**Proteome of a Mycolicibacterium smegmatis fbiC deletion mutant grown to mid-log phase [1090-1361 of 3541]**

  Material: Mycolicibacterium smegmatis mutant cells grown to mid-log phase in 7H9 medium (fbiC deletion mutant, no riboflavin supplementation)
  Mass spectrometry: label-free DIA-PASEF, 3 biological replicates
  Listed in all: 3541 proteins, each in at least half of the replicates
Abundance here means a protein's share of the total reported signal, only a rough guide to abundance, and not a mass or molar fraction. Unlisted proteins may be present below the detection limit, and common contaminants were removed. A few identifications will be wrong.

| gene | protein | amount (%) |
| --- | --- | --- |
| MSMEG_5276 | enoyl-CoA hydratase | 0.019 |
| MSMEG_6218 | secreted protein | 0.019 |
| MSMEG_3287 | hydrolase, alpha/beta fold family protein | 0.019 |
| MSMEG_1743 | Fatty acid desaturase | 0.019 |
| MSMEG_2687 | carveol dehydrogenase | 0.019 |
| MSMEG_0740 | glycosyl hydrolase family protein 76 | 0.019 |
| MSMEG_4713 | HpcH/HpaI aldolase/citrate lyase family protein | 0.019 |
| MSMEG_3204 | Nitroreductase | 0.019 |
| kdc | Alpha-keto-acid decarboxylase | 0.019 |
| MSMEG_6585 | acyl-CoA dehydrogenase | 0.019 |
| hemG | protoporphyrinogen oxidase | 0.019 |
| MSMEG_3434 | peptidyl-prolyl cis-trans isomerase, fkbp-type domain protein | 0.019 |
| MSMEG_1837 | secreted protein | 0.019 |
| hemA | Glutamyl-tRNA reductase | 0.019 |
| MSMEG_6195 | ion-transporting ATPase | 0.018 |
| eda | 2-dehydro-3-deoxyphosphogluconate aldolase/4-hydroxy-2-oxoglutarate aldolase | 0.018 |
| murB | UDP-N-acetylenolpyruvoylglucosamine reductase | 0.018 |
| fabG | 3-oxoacyl-(acyl-carrier-protein) reductase | 0.018 |
| MSMEG_6916 | short chain dehydrogenase | 0.018 |
| MSMEG_3437 | putative esterase family protein | 0.018 |
| MSMEG_4221 | Purine nucleoside phosphorylase | 0.018 |
| MSMEG_1826 | dTDP-RhA:a-D-GlcNAc-diphosphoryl polyprenol, a-3-L-rhamnosyl transferase | 0.018 |
| smc | chromosome segregation protein SMC | 0.018 |
| malQ | 4-alpha-glucanotransferase | 0.018 |
| coaD | Phosphopantetheine adenylyltransferase | 0.018 |
| MSMEG_6265 | transcriptional regulator | 0.018 |
| MSMEG_0971 | Thioredoxin domain-containing protein | 0.018 |
| MSMEG_0029 | anthranilate synthase component 2 | 0.018 |
| MSMEG_6602 | oxidoreductase | 0.018 |
| rbfA | Ribosome-binding factor A | 0.018 |
| hutH | histidine ammonia-lyase | 0.018 |
| MSMEG_2369 | LppZ protein | 0.018 |
| MSMEG_3863 | pyridoxamine 5'-phosphate oxidase family protein | 0.018 |
| pup | Prokaryotic ubiquitin-like protein Pup | 0.018 |
| MSMEG_0806 | Hydrolase | 0.018 |
| MSMEG_1296 | Uricase | 0.018 |
| pheA | Prephenate dehydratase | 0.018 |
| MSMEG_5304 | two-component sensor kinase | 0.018 |
| sir2 | NAD-dependent protein deacylase Sir2 | 0.018 |
| MSMEG_3605 | sorbitol dehydrogenase | 0.018 |
| MSMEG_2453 | transcriptional regulator, GntR family protein | 0.018 |
| apt | Adenine phosphoribosyltransferase | 0.018 |
| cobM | precorrin-4 C11-methyltransferase | 0.018 |
| MSMEG_1739 | enoyl-CoA hydratase/isomerase family protein | 0.018 |
| MSMEG_0551 | ABC nitrate/sulfonate/bicarbonate transporter, ATPase subunit | 0.018 |
| MSMEG_2436 | conserved hypothetical protein | 0.018 |
| MSMEG_4704 | acyltransferase family protein | 0.018 |
| MSMEG_0455 | aldehyde dehydrogenase | 0.018 |
| MSMEG_0071 | ESX-1 secretion-associated protein EspK | 0.018 |
| ponA1 | Penicillin-binding protein 1A | 0.018 |
| MSMEG_6557 | dehydrogenase | 0.018 |
| treS | Trehalose synthase/amylase TreS | 0.018 |
| MSMEG_6309 | ABC transporter, ATP-binding protein | 0.018 |
| MSMEG_6046 | cation ABC transporter, ATP-binding protein, putative | 0.018 |
| dut | Deoxyuridine 5'-triphosphate nucleotidohydrolase | 0.018 |
| modA | molybdate ABC transporter, periplasmic molybdate-binding protein | 0.018 |
| MSMEG_3173 | L-asparaginase | 0.018 |
| MSMEG_5470 | molybdopterin biosynthesis protein MoeA 1 | 0.018 |
| MSMEG_2451 | HAD-superfamily protein hydrolase, subfamily protein IIA | 0.017 |
| MSMEG_5792 | Peroxynitrite isomerase 2 | 0.017 |
| MSMEG_5468 | Transmembrane protein | 0.017 |
| MSMEG_0281 | choline dehydrogenase | 0.017 |
| MSMEG_4302 | adenylate cyclase, putative | 0.017 |
| MSMEG_1130 | Uncharacterized protein | 0.017 |
| MSMEG_6330 | prephenate dehydrogenase | 0.017 |
| MSMEG_5002 | YhaN AAA domain-containing protein | 0.017 |
| MSMEG_5413 | exopolyphosphatase | 0.017 |
| fhaB | FHA domain-containing protein FhaB | 0.017 |
| MSMEG_2032 | Pyridoxal phosphate homeostasis protein | 0.017 |
| MSMEG_1514 | Luciferase-like domain-containing protein | 0.017 |
| proB | Glutamate 5-kinase | 0.017 |
| MSMEG_6307 | glutamine-binding periplasmic protein/glutamine transport system permease protein | 0.017 |
| MSMEG_2471 | pyruvate dehydrogenase alpha subunit | 0.017 |
| MSMEG_2644 | putative hydrolase | 0.017 |
| MSMEG_6394 | Carboxylesterase Culp6 homolog | 0.017 |
| MSMEG_4450 | alpha/beta hydrolase | 0.017 |
| MSMEG_1887 | PASTA domain-containing protein | 0.017 |
| mce | methylmalonyl-CoA epimerase | 0.017 |
| MSMEG_3381 | acyl carrier protein phosphodiesterase | 0.017 |
| MSMEG_3214 | Restriction endonuclease | 0.017 |
| MSMEG_1920 | diacylglycerol kinase, catalytic region | 0.017 |
| MSMEG_0002 | 6-phosphogluconate dehydrogenase, decarboxylating | 0.017 |
| MSMEG_4708 | putative methyltransferase | 0.017 |
| glfT1 | Galactofuranosyltransferase GlfT1 | 0.017 |
| MSMEG_5383 | dehydrogenase/reductase SDR family protein member 4 | 0.017 |
| hutU | Urocanate hydratase | 0.017 |
| MSMEG_0632 | Uncharacterized protein | 0.017 |
| MSMEG_0270 | aminoglycoside phosphotransferase | 0.017 |
| MSMEG_1675 | pyrimidine-nucleoside phosphorylase | 0.017 |
| MSMEG_5100 | pyruvate ferredoxin/flavodoxin oxidoreductase family protein | 0.017 |
| MSMEG_3142 | HTH-type transcriptional repressor AcnR | 0.017 |
| MSMEG_3677 | serine/threonine protein kinase | 0.017 |
| MSMEG_3281 | spermidine/putrescine ABC transporter ATP-binding subunit | 0.017 |
| MSMEG_3750 | inorganic polyphosphate/ATP-NAD kinase (Poly(P)/ATP NADkinase) | 0.017 |
| glgC | Glucose-1-phosphate adenylyltransferase | 0.017 |
| MSMEG_3027 | conserved hypothetical protein | 0.017 |
| MSMEG_0983 | two-component system response regulator | 0.017 |
| MSMEG_3175 | ribosomal large subunit pseudouridine synthase D | 0.017 |
| MSMEG_5835 | KsdD-like steroid dehydrogenase MSMEG_5835 | 0.017 |
| MSMEG_3237 | ATP-binding protein | 0.017 |
| hisB | Imidazoleglycerol-phosphate dehydratase | 0.017 |
| nrdR | Transcriptional repressor NrdR | 0.017 |
| hrcA | Heat-inducible transcription repressor HrcA | 0.017 |
| MSMEG_0959 | putative conserved transmembrane protein | 0.017 |
| MSMEG_3753 | Hydrolase | 0.017 |
| MSMEG_6596 | 5,10-methylenetetrahydrofolate reductase | 0.017 |
| MSMEG_0053 | CobQ/CobB/MinD/ParA nucleotide binding domain-containing protein | 0.017 |
| MSMEG_0394 | Uncharacterized protein | 0.017 |
| tesB | acyl-CoA thioesterase II | 0.017 |
| MSMEG_0737 | dehydrogenase | 0.017 |
| MSMEG_2773 | putative RNA methyltransferase | 0.016 |
| saeA | Putative ESX-1 scaffolding and assembly protein SaeA | 0.016 |
| MSMEG_0775 | metallo-beta-lactamase superfamily protein | 0.016 |
| MSMEG_0900 | eptc-inducible aldehyde dehydrogenase | 0.016 |
| MSMEG_5007 | LprB protein | 0.016 |
| MSMEG_6362 | quinone oxidoreductase | 0.016 |
| selD | selenide, water dikinase | 0.016 |
| MSMEG_5612 | amino-acid acetyltransferase | 0.016 |
| rraA | Putative 4-hydroxy-4-methyl-2-oxoglutarate aldolase | 0.016 |
| MSMEG_0097 | oxidoreductase, zinc-binding dehydrogenase family protein | 0.016 |
| MSMEG_1048 | probable enoyl-CoA hydratase | 0.016 |
| MSMEG_3259 | acyl-CoA dehydrogenase | 0.016 |
| MSMEG_3263 | xylulose kinase | 0.016 |
| MSMEG_3249 | branched-chain amino acid ABC transporter, permease protein | 0.016 |
| hutI | Imidazolonepropionase | 0.016 |
| ttfA | Trehalose monomycolate transport factor A | 0.016 |
| MSMEG_3596 | ATPase | 0.016 |
| MSMEG_3884 | DUF4333 domain-containing protein | 0.016 |
| MSMEG_6241 | ATPase associated with various cellular activities, AAA-5 | 0.016 |
| iscS | cysteine desulfurase IscS | 0.016 |
| nagB | Glucosamine-6-phosphate deaminase | 0.016 |
| MSMEG_0221 | secreted protein | 0.016 |
| MSMEG_0605 | Alpha/beta hydrolase | 0.016 |
| uvrC | UvrABC system protein C | 0.016 |
| MSMEG_4199 | Phospholipid-binding protein, PBP family | 0.016 |
| MSMEG_4275 | nicotinate-nucleotide--dimethylbenzimidazole phosphoribosyltransferase | 0.016 |
| MSMEG_3226 | glutamate synthase, NADH/nadph, small subunit | 0.016 |
| MSMEG_3885 | DEAD/DEAH box helicase | 0.016 |
| MSMEG_2092 | D-aminopeptidase | 0.016 |
| MSMEG_1643 | Pyrrolo-quinoline quinone repeat domain-containing protein | 0.016 |
| glgB | 1,4-alpha-glucan branching enzyme GlgB | 0.016 |
| MSMEG_5705 | Helicase XPB/Ssl2 N-terminal domain-containing protein | 0.016 |
| MSMEG_1350 | cyclopropane-fatty-acyl-phospholipid synthase 1 | 0.016 |
| MSMEG_0628 | amidohydrolase family protein | 0.016 |
| fasR | HTH-type transcriptional activator FasR | 0.016 |
| MSMEG_0753 | DUF4878 domain-containing protein | 0.016 |
| ispH | 4-hydroxy-3-methylbut-2-enyl diphosphate reductase | 0.016 |
| MSMEG_3308 | universal stress protein family protein, putative | 0.016 |
| MSMEG_4311 | SURF1-like protein | 0.016 |
| MSMEG_6567 | iron-dependent peroxidase | 0.016 |
| MSMEG_6628 | transcriptional regulator, TetR family protein | 0.016 |
| MSMEG_6521 | sulfate/thiosulfate import ATP-binding protein CysA 2 | 0.016 |
| MSMEG_3144 | putative membrane protein | 0.016 |
| MSMEG_4121 | GntR-family protein transcriptional regulator | 0.015 |
| MSMEG_2359 | methionine synthase, vitamin-B12 independent | 0.015 |
| fbiD | Phosphoenolpyruvate guanylyltransferase | 0.015 |
| MSMEG_5685 | DNA-binding protein | 0.015 |
| MSMEG_3958 | glyoxalase/bleomycin resistance protein/dioxygenase | 0.015 |
| MSMEG_1663 | transcriptional regulator, AsnC family protein | 0.015 |
| MSMEG_4342 | metallo-beta-lactamase family protein | 0.015 |
| MSMEG_4737 | Polysaccharide pyruvyl transferase domain-containing protein | 0.015 |
| MSMEG_1001 | acetyltransferase, gnat family protein, putative | 0.015 |
| MSMEG_2919 | 2-dehydropantoate 2-reductase | 0.015 |
| MSMEG_3856 | transcriptional regulator, CadC | 0.015 |
| MSMEG_3908 | Thioesterase | 0.015 |
| eutC | ethanolamine ammonia-lyase, light chain | 0.015 |
| MSMEG_5236 | dienelactone hydrolase family protein | 0.015 |
| MSMEG_6197 | diaminopimelate decarboxylase | 0.015 |
| MSMEG_3290 | regulatory protein | 0.015 |
| glgM | Alpha-maltose-1-phosphate synthase | 0.015 |
| ybaK | YbaK/ebsC protein | 0.015 |
| MSMEG_6291 | D-amino-acid dehydrogenase | 0.015 |
| MSMEG_2205 | putative acyl-CoA dehydrogenase | 0.015 |
| MSMEG_5125 | YceI like family protein | 0.015 |
| MSMEG_5291 | acyl-CoA synthase | 0.015 |
| dapE | Succinyl-diaminopimelate desuccinylase | 0.015 |
| MSMEG_4567 | Transglutaminase-like domain-containing protein | 0.015 |
| menG | Demethylmenaquinone methyltransferase | 0.015 |
| nadA | quinolinate synthetase complex, A subunit | 0.015 |
| murC | UDP-N-acetylmuramate--L-alanine ligase | 0.015 |
| MSMEG_0862 | molybdopterin biosynthesis protein MoeA | 0.015 |
| MSMEG_6163 | Rv3651-like N-terminal domain-containing protein | 0.015 |
| MSMEG_1293 | xanthine/uracil permeases family protein | 0.015 |
| MSMEG_4231 | UDP-N-acetylmuramoyl-tripeptide--D-alanyl-D- alanine ligase | 0.015 |
| MSMEG_1410 | carveol dehydrogenase | 0.015 |
| MSMEG_5088 | tetratricopeptide repeat family protein | 0.015 |
| MSMEG_4833 | putative acyl-CoA dehydrogenase | 0.015 |
| MSMEG_1621 | pyrimidine-specific ribonucleoside hydrolase RihA | 0.015 |
| MSMEG_5536 | Intracellular chorismate mutase | 0.015 |
| fbiA | Phosphoenolpyruvate transferase | 0.015 |
| MSMEG_0781 | amino acid permease | 0.015 |
| murD | UDP-N-acetylmuramoylalanine--D-glutamate ligase | 0.015 |
| pyrD | Dihydroorotate dehydrogenase (quinone) | 0.015 |
| MSMEG_2259 | carbon starvation protein A | 0.015 |
| MSMEG_0091 | putative transcriptional regulator | 0.015 |
| MSMEG_3873 | cobalamin biosynthesis protein cobIJ | 0.015 |
| MSMEG_1387 | putative acyl-CoA dehydrogenase | 0.015 |
| eltD | Erythritol/L-threitol dehydrogenase | 0.015 |
| MSMEG_6020 | D-xylose-binding periplasmic protein | 0.015 |
| topoN | Topoisomerase subunit TopoN | 0.015 |
| MSMEG_1938 | Aminoglycoside phosphotransferase | 0.015 |
| MSMEG_1695 | phosphoglucomutase/phosphomannomutase | 0.015 |
| MSMEG_3489 | SGNH hydrolase-type esterase domain-containing protein | 0.015 |
| MSMEG_3034 | metallopeptidase, M24 family protein | 0.015 |
| MSMEG_6485 | ATP binding protein | 0.015 |
| MSMEG_1703 | amidohydrolase | 0.015 |
| nadC | nicotinate-nucleotide pyrophosphorylase | 0.015 |
| MSMEG_2647 | metallophosphoesterase | 0.015 |
| prfA | peptide chain release factor 1 | 0.015 |
| MSMEG_2688 | antibiotic biosynthesis monooxygenase domain protein | 0.015 |
| MSMEG_3848 | para-nitrobenzyl esterase | 0.015 |
| MSMEG_5873 | Uncharacterized protein | 0.015 |
| MSMEG_4272 | HesB/YadR/YfhF family protein | 0.015 |
| MSMEG_3309 | tryptophan synthase | 0.015 |
| MSMEG_1682 | flavin-containing monooxygenase FMO | 0.015 |
| MSMEG_3595 | Uncharacterized protein | 0.015 |
| lipA | Lipoyl synthase | 0.015 |
| MSMEG_0131 | AMP-binding enzyme, putative | 0.015 |
| MSMEG_5642 | acetyl-coenzyme a carboxylase carboxyl transferase | 0.015 |
| MSMEG_2698 | Limonene-1,2-epoxide hydrolase domain-containing protein | 0.015 |
| MSMEG_6207 | Polyketide cyclase / dehydrase and lipid transport | 0.015 |
| pyrB | Aspartate carbamoyltransferase catalytic subunit | 0.015 |
| MSMEG_5030 | Deazaflavin-dependent nitroreductase family protein | 0.015 |
| MSMEG_3676 | phenoxybenzoate dioxygenase beta subunit | 0.015 |
| MSMEG_1047 | nudix hydrolase | 0.015 |
| MSMEG_0939 | Ppx/GppA phosphatase family protein | 0.015 |
| MSMEG_3140 | ABC transporter ATP-binding protein, possibly in EF-3 subfamily protein | 0.015 |
| MSMEG_5796 | Glycine cleavage T-protein (aminomethyl transferase) | 0.014 |
| MSMEG_5182 | 2-Nitropropane dioxygenase | 0.014 |
| MSMEG_4186 | PAC2 family protein | 0.014 |
| MSMEG_6535 | translation elongation factor EF-G | 0.014 |
| MSMEG_6780 | phenazine biosynthesis protein PhzF | 0.014 |
| MSMEG_1073 | oxidoreductase, short-chain dehydrogenase/reductase family protein | 0.014 |
| ggh | conserved hypothetical protein | 0.014 |
| MSMEG_5785 | probable exported protein | 0.014 |
| MSMEG_5728 | polysaccharide deacetylase family protein | 0.014 |
| MSMEG_1305 | TetR family protein regulatory protein | 0.014 |
| kshA | 3-ketosteroid-9-alpha-monooxygenase, oxygenase component | 0.014 |
| MSMEG_1822 | biotin-[acetyl-CoA-carboxylase] ligase | 0.014 |
| MSMEG_3888 | Protein pafC | 0.014 |
| MSMEG_2488 | [NADP+] succinate-semialdehyde dehydrogenase | 0.014 |
| MSMEG_5223 | DUF6542 domain-containing protein | 0.014 |
| MSMEG_0877 | dihydrodipicolinate synthase | 0.014 |
| MSMEG_3471 | GTP cyclohydrolase | 0.014 |
| MSMEG_1763 | leucine-responsive regulatory protein | 0.014 |
| MSMEG_1645 | NADH:flavin oxidoreductase/nadh oxidase | 0.014 |
| MSMEG_3016 | Transglutaminase-like domain-containing protein | 0.014 |
| MSMEG_1888 | Putative S-adenosyl-L-methionine-dependent methyltransferase MSMEG_1888/MSMEI_1848 | 0.014 |
| MSMEG_5087 | Cytokinin riboside 5'-monophosphate phosphoribohydrolase | 0.014 |
| MSMEG_3095 | D-ribose-binding periplasmic protein | 0.014 |
| MSMEG_2417 | Metal-binding protein, possibly nucleic-acid binding protein | 0.014 |
| MSMEG_3608 | acetyl-CoA acetyltransferase | 0.014 |
| MSMEG_5173 | O-methyltransferase, putative | 0.014 |
| impA | Inositol-1-monophosphatase ImpA | 0.014 |
| MSMEG_0392 | putative glycosyl transferase | 0.014 |
| MSMEG_0233 | lipoprotein Lpps | 0.014 |
| mbtM | Medium/long-chain-fatty-acid--[acyl-carrier-protein] ligase MbtM | 0.014 |
| mtnP | S-methyl-5'-thioadenosine phosphorylase | 0.014 |
| MSMEG_3768 | macrolide-transport ATP-binding protein abc transporter | 0.014 |
| MSMEG_6402 | Decaprenylphosphoryl-5-phosphoribose phosphatase | 0.014 |
| MSMEG_0847 | NADH-ubiquinone/plastoquinone oxidoreductase chain 4l family protein | 0.014 |
| dacB | Carboxypeptidase DacB | 0.014 |
| MSMEG_2521 | amidase | 0.014 |
| MSMEG_6723 | Aminobenzoate synthetase | 0.014 |
| dnaA | Chromosomal replication initiator protein DnaA | 0.014 |
| pknG | Serine/threonine-protein kinase PknG | 0.014 |
| MSMEG_3255 | DoxX subfamily protein, putative | 0.014 |
| MSMEG_2623 | Tat (twin-arginine translocation) pathway signal sequence domain protein | 0.014 |
| MSMEG_4826 | putative acyl-CoA dehydrogenase | 0.014 |
| MSMEG_0973 | conserved membrane protein | 0.014 |
| MSMEG_2014 | molybdenum import ATP-binding protein ModC | 0.014 |
| MSMEG_4965 | Uncharacterized protein | 0.014 |